# Dmel\CG3548 (Regulatory protein zeste), Drosophila melanogaster

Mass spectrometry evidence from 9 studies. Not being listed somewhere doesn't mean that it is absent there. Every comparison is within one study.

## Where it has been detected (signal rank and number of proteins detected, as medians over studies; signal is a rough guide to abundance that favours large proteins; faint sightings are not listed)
prepupa  rank 300 of 6900 (1 study)
head  rank 2800 of 5800 (2 studies, 2100 to 3400)

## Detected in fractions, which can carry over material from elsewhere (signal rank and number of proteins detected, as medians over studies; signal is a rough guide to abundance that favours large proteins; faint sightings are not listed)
Kc167 cells, nucleus  rank 560 of 3600 (1 study)
L2-4 cells, chromatin  rank 700 of 3400 (1 study)
L2-4 cells, final pellet  rank 740 of 3300 (1 study)
L2-4 cells, cytoplasm  rank 860 of 3300 (1 study)

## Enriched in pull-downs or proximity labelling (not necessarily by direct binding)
Shu-FLAG pull-down vs luciferase-FLAG pull-down — anti-FLAG pull-downs from Drosophila melanogaster OSCs expressing Shu-FLAG vs anti-FLAG pull-downs from Drosophila melanogaster OSCs expressing luciferase-FLAG — quantified only in Shu-FLAG (n=3)
Myc::Ecd del34 pull-down vs mock — anti-Myc immunoprecipitates from Drosophila melanogaster S2 cells — 2.8x (n=4)
double-stranded ISD vs single-stranded ISD DNA — nucleic acid affinity pull-downs from lysates of Drosophila melanogaster S2 cells — quantified only in dsISD DNA (n=3)
hangover-GFP anti-GFP IP vs untagged control anti-GFP IP — nuclear extracts of Drosophila S2 cells — quantified only in hangover-GFP IP (n=3)